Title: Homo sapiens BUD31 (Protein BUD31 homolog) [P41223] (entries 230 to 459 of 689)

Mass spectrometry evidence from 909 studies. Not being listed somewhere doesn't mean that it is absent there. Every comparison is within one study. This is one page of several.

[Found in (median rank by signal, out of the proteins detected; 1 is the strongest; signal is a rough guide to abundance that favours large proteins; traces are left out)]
- jejunal mucosa  #2400 of 6400 (1 study)
- SUIT-2 cells  #1400 of 2100 (1 study)
- low-grade serous ovarian carcinoma cell lines  #2200 of 5500 (1 study)
- ECRF24 cells  #1700 of 3300 (1 study)
- embryoid bodies  #2500 of 7200 (1 study)
- luminal progenitor cells  #2300 of 5800 (1 study)
- SUP-T1 cells  #1500 of 2700 (2 studies, 1500 to 1600)
- SK-N-SH cells (Homo sapiens with West Nile virus)  #1700 of 3200 (1 study)
- PEER cells  #1700 of 3400 (1 study)
- UT-7 cells  #2300 of 5900 (1 study)
- pancreatic neuroendocrine neoplasm  #2500 of 7000 (1 study)
- JHOC-5 cells  #2500 of 6900 (2 studies, 2200 to 2800)
- MDA-MB-231-LM2 cells  #2300 of 5600 (1 study)
- renal proximal tubular epithelial cells (Homo sapiens with BK polyomavirus)  #2600 of 7500 (1 study)
- RPTEC/TERT1 cells  #1900 of 4000 (1 study)
- pancreatic islets  #2300 of 5800 (2 studies, 2200 to 2400)
- induced neurons  #2500 of 7000 (4 studies, 1600 to 4000)
- OCI-AML2 cells  #2200 of 5200 (2 studies, 1500 to 2900)
- 2102Ep cells  #1700 of 3200 (1 study)
- ALL-SIL cells  #1700 of 3300 (1 study)
- A431/CCKBR cells  #1800 of 3500 (1 study)
- BT40 cells  #2100 of 4600 (1 study)
- 451Lu cells  #1900 of 4000 (1 study)
- Caco-2 cells (Homo sapiens with Severe acute respiratory syndrome coronavirus 2)  #2100 of 4900 (3 studies, 1200 to 2700)
- breast  #2300 of 5900 (1 study)
- SK-N-SH cells (Homo sapiens with Japanese encephalitis virus)  #1700 of 3200 (1 study)
- OVCAR-8 cells  #2400 of 6300 (2 studies)
- PSN1 cells  #2900 of 8900 (1 study)
- Hep3B2.1-7 cells  #2500 of 6600 (1 study)
- MO3.13 cells  #1500 of 2400 (2 studies, 1100 to 1900)
- SW480 and SW620 cells  #1900 of 3700 (1 study)
- neuroepithelial stem cells  #1800 of 3200 (1 study)
- HaCaT cells  #2200 of 4900 (6 studies, 790 to 3300)
- NCI-H292 cells  #2400 of 6000 (1 study)
- lentoid bodies  #2900 of 8700 (1 study)
- articular chondrocytes  #2600 of 7200 (1 study)
- Huh7 cells  #2700 of 7500 (8 studies, middle half 2100 to 3000)
- pluripotent stem cell-derived neurons  #2000 of 4100 (1 study)
- CD34+ bone marrow cells  #2000 of 4100 (1 study)
- LGG275 astrocytoma cells  #2300 of 5300 (1 study)
- HLE-B3 cells  #2100 of 4600 (1 study)
- SK-N-SH cells  #1800 of 3300 (1 study)
- THP-1 macrophages  #2200 of 4900 (7 studies, 1700 to 2500)
- colorectal cancer organoids  #2500 of 6300 (2 studies, 790 to 4200)
- BT-549 cells  #2400 of 5900 (4 studies, 1400 to 4600)
- T cells  #2100 of 4400 (5 studies, 1300 to 3500)
- dermal microvascular endothelial cells  #2600 of 6700 (2 studies)
- regulatory T cells  #1700 of 3100 (1 study)
- aortic endothelial cells  #2900 of 8600 (1 study)
- ERα-CALUX cells  #2200 of 4700 (1 study)
- D283 Med cells  #3100 of 9600 (1 study)
- AML cells  #2400 of 5800 (4 studies, 1100 to 2900)
- HUVEC  #2600 of 6500 (5 studies, 1200 to 4700)
- renal proximal tubular epithelial cells  #2700 of 7500 (1 study)
- VM-Cub-1 cells  #1600 of 2400 (1 study)
- pancreatic cancer cell lines  #1900 of 3500 (1 study)
- brain microvascular endothelial cells  #2200 of 4900 (5 studies, 2100 to 3800)
- A549-ACE2 cells  #2400 of 5400 (2 studies, 2300 to 2400)
- H1975 cells  #1800 of 3000 (1 study)
- A549-ACE2 cells (Homo sapiens with Severe acute respiratory syndrome-related coronavirus)  #2400 of 5700 (1 study)
- cortical plate  #1600 of 2600 (1 study)
- iPSC-derived neural cells  #2900 of 8300 (1 study)
- iPSC-derived astrocytes (Homo sapiens with JC polyomavirus)  #2800 of 7600 (1 study)
- Kasumi-1 cells  #2300 of 5200 (2 studies, 1900 to 2800)
- iPSC-derived cardiac cells  #2700 of 6800 (1 study)
- EGI-1 cells  #2400 of 5800 (1 study)
- JSQ-3 cells  #1800 of 3300 (1 study)
- head and neck squamous cell carcinoma tumor  #3100 of 9200 (1 study)
- MDA-MB-231 cells  #2200 of 4800 (30 studies, middle half 1900 to 2500)
- QH cells  #1900 of 3500 (1 study)
- A549-ACE2 cells (Homo sapiens with Severe acute respiratory syndrome coronavirus 2)  #2400 of 5400 (2 studies, 2300 to 2400)
- lung tumor  #2600 of 6600 (3 studies, 2600 to 3600)
- SK-MEL-28 cells  #2700 of 7000 (2 studies, 2100 to 3300)
- cultured cancer cells  #3000 of 8300 (1 study)
- SK-MEL-2 cells  #2600 of 6600 (1 study)
- HMEC-1 cells  #1900 of 3300 (1 study)
- glioblastoma primary cells  #1800 of 3200 (1 study)
- TEX cells  #2700 of 6800 (1 study)
- CD8+ T cells  #1700 of 2800 (2 studies, 1500 to 1900)
- LM3 cells  #2400 of 5300 (1 study)
- brain endothelial cells  #3000 of 8500 (1 study)
- AGS cells  #2400 of 5300 (3 studies)
- 1BR3-hTERT cells  #2800 of 7400 (1 study)
- SeAx cells  #1900 of 3500 (1 study)
- Caki-2 cells  #1900 of 3300 (1 study)
- coronary artery endothelial cells  #2300 of 4700 (3 studies, 2000 to 2800)
- HCT116 cells  #2400 of 5400 (30 studies, middle half 1700 to 2700)
- vertebra  #2500 of 5700 (1 study)
- AC16 cells (Homo sapiens with Severe acute respiratory syndrome coronavirus 2)  #2200 of 4400 (1 study)
- LX-2 cells  #2800 of 7300 (2 studies, 2800 to 2900)
- medulloblastoma  #2900 of 7700 (2 studies, 2600 to 3300)
- mammary xenograft tumor (Homo sapiens with Mus musculus)  #3000 of 8100 (1 study)
- MFM223 and MDA-MB-231 cells  #2800 of 6900 (1 study)
- HCCLM3 cells  #2600 of 5800 (1 study)
- BT-20 cells  #2600 of 6000 (2 studies, 2500 to 2700)
- CHLA-266 cells  #1800 of 2700 (1 study)
- skin tumor  #2700 of 6500 (1 study)
- PL-21 cells  #2600 of 5700 (1 study)
- SK-N-BE(2) cells (Homo sapiens with Human alphaherpesvirus 3)  #2500 of 5600 (1 study)
- BT-474 cells  #2600 of 5800 (4 studies, 1500 to 2800)
- LS174T cells  #2300 of 4700 (2 studies, 1900 to 2800)
- CHME3 cells  #2100 of 3800 (1 study)
- THP-1 cells (Homo sapiens with Semliki Forest virus)  #2400 of 4900 (1 study)
- PEO1 cells  #2700 of 6300 (1 study)
- intermediate monocytes  #2200 of 4100 (1 study)
- NBL-S cells  #2100 of 3900 (1 study)
- HFFF-TERT fibroblasts (Homo sapiens with Human betaherpesvirus 5)  #2800 of 7000 (2 studies, 2400 to 3300)
- IMR-90 cells  #2900 of 7500 (1 study)
- vertebra bone marrow  #2500 of 5400 (1 study)
- fibroblasts  #2900 of 7000 (4 studies, 1500 to 3900)
- Huh7 cells (Homo sapiens with Severe acute respiratory syndrome coronavirus 2)  #3000 of 7600 (1 study)
- 293T cells  #2500 of 5400 (2 studies, 1800 to 3200)
- conventional CD4+ T cells  #1900 of 3000 (1 study)
- dental pulp stem cells  #2300 of 4400 (1 study)
- MCF7 and T47D cells  #3000 of 7400 (1 study)
- endothelial colony forming cells  #3100 of 8300 (1 study)
- A549 cells  #2700 of 6300 (21 studies, middle half 1900 to 3200)
- umbilical vein endothelial cells  #2500 of 5400 (3 studies, 1700 to 2700)
- Mono-Mac-6 cells  #2700 of 6000 (1 study)
- HFFF-TERT fibroblasts (Homo sapiens with human cytomegalovirus)  #2600 of 5800 (1 study)
- SW1710 cells  #1700 of 2500 (1 study)
- T47D cells  #2600 of 5700 (4 studies, 1700 to 3700)
- fibroblasts (Homo sapiens with human cytomegalovirus)  #2800 of 6600 (1 study)
- H226 cells  #1900 of 3100 (1 study)
- granulosa cells  #2600 of 5700 (1 study)
- SD-1 cells  #2600 of 5700 (1 study)
- NB1 cells  #3200 of 8300 (2 studies, 2200 to 4200)
- MRC-5 cells  #2400 of 4700 (2 studies, 1900 to 2900)
- iPSC-derived myoblasts  #2600 of 5700 (1 study)
- kidney endothelial cells  #3200 of 8500 (1 study)
- GAMG cells  #2900 of 7000 (2 studies, 2400 to 3500)
- HFFF-TERT fibroblasts (Homo sapiens with Vaccinia virus)  #2900 of 6900 (2 studies, 2800 to 3000)
- HFFF-TERT fibroblasts  #2900 of 6900 (2 studies, 2800 to 3000)
- HCT-15 cells  #2700 of 5900 (2 studies, 1600 to 3800)
- lung endothelial cells  #3200 of 8500 (1 study)
- PNT1A cells  #2600 of 5300 (1 study)
- ovarian tumor  #3000 of 7300 (3 studies, 2900 to 3300)
- SCC-25 cells  #2000 of 3300 (1 study)
- liver endothelial cells  #3200 of 8400 (1 study)
- lymphoblastoid cells  #2100 of 3600 (2 studies, 1700 to 2600)
- choroid plexus organoids  #2800 of 6300 (1 study)
- A-498 cells  #2600 of 5300 (2 studies, 1700 to 3500)
- differentiated neural progenitor cells  #2700 of 5900 (1 study)
- HBEC3-KT cells  #2400 of 4600 (1 study)
- kidney cortex  #2800 of 6200 (1 study)
- imBMEP-A cells  #2100 of 3500 (1 study)
- midbrain organoids  #2800 of 6300 (1 study)
- cardiac organoids  #2500 of 5000 (2 studies, 2300 to 2700)
- COR-L24 cells  #3300 of 8500 (1 study)
- iPSC-derived macrophages  #3400 of 9100 (1 study)
- OV81.2 cells  #3000 of 7200 (1 study)
- iPSC-derived neuronal cells  #3100 of 7600 (1 study)
- PLB-985 cells  #2800 of 5900 (1 study)
- endometrium  #2300 of 4000 (1 study)
- stem cell-derived islets  #2500 of 4700 (1 study)
- SKM-1 cells  #2800 of 6000 (1 study)
- Tig120 fibroblasts  #2100 of 3500 (1 study)
- MM6 cells  #2800 of 5900 (1 study)
- ML-2 cells  #2800 of 5800 (1 study)
- jejunal enterocytes  #2800 of 6200 (1 study)
- U-87 MG cells  #3200 of 7900 (2 studies, 2000 to 4400)
- GP2d cells  #2800 of 6200 (1 study)
- ARPE-19 cells  #2900 of 6600 (2 studies, 2700 to 3200)
- adipose-derived stem cells  #2000 of 3100 (1 study)
- 293T cells (Homo sapiens with Severe acute respiratory syndrome coronavirus 2)  #3200 of 7600 (1 study)
- T24 cells  #2700 of 5700 (3 studies, 1300 to 3600)
- blood outgrowth endothelial cells  #3300 of 8300 (1 study)
- CuFi-5 cells  #2200 of 3700 (1 study)
- medulloblastoma tumor  #3300 of 8300 (1 study)
- Caco-2 cells  #2600 of 5200 (5 studies, 1900 to 3800)
- macrophages  #2300 of 3900 (1 study)
- brain  #2700 of 5500 (2 studies, 2600 to 2800)
- monocyte-derived macrophages  #2800 of 5800 (3 studies, 2700 to 3600)
- GSC456 glioblastoma stem cells  #3100 of 7000 (1 study)
- bone marrow plasma cells  #2600 of 4900 (2 studies, 1800 to 3400)
- mature monocyte-derived dendritic cells  #2300 of 3800 (1 study)
- MRC-5 cells (Homo sapiens with Simian adenovirus Y25 with Severe acute respiratory syndrome coronavirus 2)  #2800 of 5900 (1 study)
- DKFZ-BT40 cells  #2800 of 5600 (1 study)
- H4 cells  #2700 of 5100 (1 study)
- Ewing sarcoma cells  #3200 of 7300 (1 study)
- cardiac endothelial cells  #3400 of 8400 (1 study)
- endothelial cells  #2400 of 4300 (1 study)
- iPSC-derived podocytes  #2200 of 3400 (1 study)
- SCC61 cells  #2100 of 3300 (1 study)
- HepAD38 cells  #2500 of 4400 (1 study)
- foreskin fibroblasts  #2700 of 5100 (2 studies, 2000 to 3300)
- SK-N-SH cells (Homo sapiens with Severe acute respiratory syndrome coronavirus 2)  #2600 of 4600 (1 study)
- kidney organoids  #2300 of 3800 (2 studies, 2100 to 2600)
- kidney  #2400 of 3900 (1 study)
- BeWo b30 cells  #2400 of 4000 (1 study)
- OCI-AML5 cells  #2900 of 5900 (1 study)
- SK-BR-3 cells  #2900 of 5700 (2 studies, 2000 to 3700)
- NT2 cells  #3000 of 6100 (2 studies, 1400 to 4600)
- H4 neuroglioma cells  #2200 of 3500 (1 study)
- C3A cells  #2200 of 3400 (1 study)
- nasal epithelium ALI culture  #2500 of 4300 (1 study)
- MUTZ-3 cells  #2500 of 4200 (1 study)
- SIG-M5 cells  #2900 of 5800 (1 study)
- KG-1 cells  #3000 of 6000 (1 study)
- RCC4 cells  #3000 of 6300 (1 study)
- HaCaT cells (Homo sapiens with Human alphaherpesvirus 1)  #2900 of 5800 (1 study)
- iPSC-derived midbrain progenitor cells  #3100 of 6700 (1 study)
- K029A cells  #3100 of 6600 (1 study)
- HEL92.1.7 cells  #2900 of 5800 (1 study)
- exocrine pancreas  #2900 of 5800 (2 studies, 2700 to 3200)
- 3D bone model  #2200 of 3300 (1 study)
- KYSE-270 cells  #3500 of 8300 (1 study)
- KBM-7 cells  #3300 of 7500 (1 study)
- urothelial cells  #3300 of 7500 (1 study)
- MCF10A cells  #3200 of 6800 (6 studies, 1900 to 4600)
- pancreatic cancer cells  #3200 of 7000 (2 studies, 2400 to 4100)
- urothelial cells (Homo sapiens with BK polyomavirus)  #3400 of 7500 (1 study)
- N/TERT keratinocytes  #2700 of 4700 (1 study)
- SK-OV-3 cells  #2700 of 4800 (3 studies, 2300 to 2900)
- intestinal organoid monolayers (Homo sapiens with microbial community)  #3100 of 6300 (1 study)
- IGROV1 cells  #2800 of 5200 (1 study)
- pancreatic tumor  #3500 of 8200 (2 studies, 3100 to 3900)
- tumor pericytes  #2900 of 5600 (1 study)
- skin fibroblasts  #2400 of 3800 (3 studies, 1900 to 3800)
- blood neutrophils  #2500 of 4000 (5 studies, 2200 to 2700)
- DKFZ-BT66 cells  #3000 of 5700 (1 study)
- OE19 cells  #2300 of 3200 (1 study)
- T2 cells  #2700 of 4700 (1 study)
- ES-2 cells  #2800 of 4800 (1 study)
- OVCAR-3 cells  #3700 of 8700 (2 studies, 2500 to 4900)
- A1847 cells  #2600 of 4400 (1 study)
- EOL-1 cells  #3100 of 5900 (1 study)
- A673 cells  #3100 of 5900 (2 studies, 2700 to 3500)
- Calu-3 cells  #3500 of 7400 (2 studies, 3100 to 3900)
- nasal epithelium ALI culture (Homo sapiens with Severe acute respiratory syndrome coronavirus 2)  #2600 of 4300 (1 study)